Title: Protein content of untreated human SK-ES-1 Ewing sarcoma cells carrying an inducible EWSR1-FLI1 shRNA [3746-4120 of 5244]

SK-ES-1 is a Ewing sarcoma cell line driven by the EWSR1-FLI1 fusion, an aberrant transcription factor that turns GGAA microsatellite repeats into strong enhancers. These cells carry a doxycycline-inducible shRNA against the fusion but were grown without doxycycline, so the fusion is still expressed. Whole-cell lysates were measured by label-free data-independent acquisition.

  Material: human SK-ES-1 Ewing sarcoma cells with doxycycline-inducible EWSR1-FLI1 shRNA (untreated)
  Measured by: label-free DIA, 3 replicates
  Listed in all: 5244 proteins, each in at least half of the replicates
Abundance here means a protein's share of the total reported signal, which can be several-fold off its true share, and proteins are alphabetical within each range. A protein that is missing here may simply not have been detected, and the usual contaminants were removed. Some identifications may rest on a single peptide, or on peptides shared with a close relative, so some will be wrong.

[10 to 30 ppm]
  AARSD1
  ABHD14B
  ABRAXAS2
  AGFG1
  AGPAT1
  AGRN
  AP1S1
  AP3S1
  ARF1
  ARHGAP25
  ARHGEF25
  ARPP19
  ATG7
  ATP5F1D
  ATP5PF
  B2M
  BAIAP2
  BMI1
  BRD7
  C11orf68
  C17orf75
  CCDC137
  CCDC97
  CD248
  CDC20
  CDK13
  CDK7
  CFDP1
  CHAF1B
  CHCHD2
  CHMP7
  CNKSR2
  COG1
  COG2
  COQ5
  CP
  CRACD
  CTDP1
  CTDSPL2
  DHRS7B
  DHX57
  DLC1
  DNAJC17
  DOLPP1
  DPY19L3
  DVL2
  ECI2
  EHD3
  ENPP1
  EPHA3
  EXOC8
  FAM133B
  FAM76A
  FCF1
  FLT1
  FNBP4
  FTSJ1
  GCA
  GEMIN2
  GMIP
  GNG12
  GXYLT1
  HDHD3
  HS2ST1
  HSDL1
  IFT27
  INCENP
  INTS14
  INTS4
  INTS9
  ITGB8
  KIAA2013
  KIRREL1
  KNTC1
  KRTCAP2
  LAMA2
  LAMTOR3
  LAMTOR4
  LENG8
  LGALSL
  LMF2
  LRRC57
  LSM8
  MAGT1
  MAPK8IP3
  MECR
  MED20
  MEX3A
  MME
  MPG
  MRPL18
  MRPL55
  MRPS12
  MXRA7
  MYD88
  MYO10
  NAA20
  NAGA
  NDUFA5
  NECAP1
  NECTIN2
  NFIC
  NFKBIB
  NFYC
  NOTCH2
  ORC4
  OSBPL10
  OSBPL3
  OTUD7B
  OXSM
  PAAF1
  PAK5
  PARVA
  PCOLCE2
  PCYT2
  PDK4
  PEG10
  PFDN6
  PHLDB1
  PIP4P1
  PIP5K1A
  PLXNA2
  POLR3F
  PREPL
  PRKCA
  PRKCI
  PRUNE2
  PSME3IP1
  PSMG1
  PTCD1
  PTDSS2
  PTGFRN
  PTPN2
  PTPRB
  PTPRS
  QRSL1
  QSOX2
  RABGGTA
  RBP1
  RBX1
  RING1
  RIOX1
  RPF1
  RPL36A
  RPP40
  RPS19BP1
  RPS6KA1
  RPUSD2
  RRAGC
  RRP8
  RUFY2
  RWDD4
  SAMD11
  SAMD4B
  SBF2
  SBNO1
  SEPTIN3
  SFSWAP
  SIRT1
  SLC25A20
  SLC29A1
  SLC2A13
  SLC35B2
  SMAP2
  SNAP23
  SNRNP27
  SNX17
  SNX4
  SP1
  SPAG5
  SPAST
  SPNS1
  SRFBP1
  STAG1
  STRN3
  STX4
  SUMO2
  SVIL
  SYAP1
  SYNGR1
  TACC3
  TBC1D22A
  TGOLN2
  TGS1
  TMEM106B
  TMEM214
  TMEM263
  TMEM9
  TONSL
  TOR1B
  TPRKB
  TRAFD1
  TRAPPC5
  TRAPPC8
  TRMT2B
  TRMT5
  TTK
  TUT4
  UBA52
  UBAP1
  UBL7
  USP28
  USP34
  VCPIP1
  VTI1A
  WARS2
  WASF2
  WNT5A
  YTHDF1
  ZNF706

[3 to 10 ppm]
  ABCA1
  ABCB10
  ABHD11
  ABHD16A
  ACAD10
  ACSS3
  ACTL6B
  ADAMTS4
  AGA
  AGO1
  ALAD
  ANAPC5
  ARAF
  ARFIP2
  ATG14
  B3GALT6
  B4GAT1
  BABAM2
  BET1
  BRAP
  BRCC3
  CACUL1
  CAMSAP1
  CAP2
  CAVIN1
  CCDC9
  CD320
  CDC42BPA
  CDKAL1
  CILP
  CLCN3
  CORO1A
  COX15
  CPNE4
  CRBN
  CTNNA2
  CWC15
  CYTH3
  DDT
  DEGS1
  DMBT1
  DPY19L1
  DYNLL2
  DYNLRB1
  EED
  ELAVL2
  EMP3
  EPHA4
  EVPL
  EXOSC1
  EXOSC5
  FAM114A2
  FAM20B
  FBXO3
  FGR
  GGA1
  GNPAT
  GOLGA5
  GOLT1B
  GPAM
  GPC4
  GPD1L
  GPX1
  HAUS3
  HSD17B11
  IAH1
  ICMT
  IGSF3
  IL1RL1
  INTS5
  INTS8
  ITGA2
  JAGN1
  KIF20A
  KMT2B
  L3MBTL3
  LNPEP
  LRCH3
  LSM3
  MAP3K4
  MAP7D2
  MBNL1
  MED24
  MED27
  MOB3A
  MRPL34
  MRPS21
  MT-ND3
  MTFP1
  MYCBP
  NCAPH2
  NDEL1
  NDUFA3
  NDUFS4
  NEK7
  NHEJ1
  NME7
  NMNAT1
  NOM1
  NOMO2
  NRAS
  NSD2
  NT5DC3
  OSBPL11
  PAIP2
  PCLO
  PDE4DIP
  PDE6D
  PLEKHA2
  PLS1
  PPP4R3B
  PRCC
  PRORP
  PRPF38B
  RAB4B
  RABGEF1
  RAD18
  RALB
  RASAL2
  RBM33
  RBMXL1
  RDH13
  RFX1
  RMND1
  RPS27L
  RWDD1
  SCAMP4
  SH3BP1
  SLC2A1
  SLC41A3
  SP140L
  SRR
  STARD3NL
  SUN2
  SUPT4H1
  TACC2
  TAMM41
  TAX1BP3
  TCEA3
  TEKT5
  THG1L
  THOC7
  TIMM21
  TIMM22
  TMEM201
  TMEM222
  TMEM230
  TOLLIP
  TOPAZ1
  TRIM2
  TRIP10
  TSPAN5
  TTC19
  TXNRD2
  UBE2Q1
  UQCC1
  UXT
  VPS50
  WAC
  WIZ
  XPC
  YAP1
  YIPF5
  ZC3H13
  ZFC3H1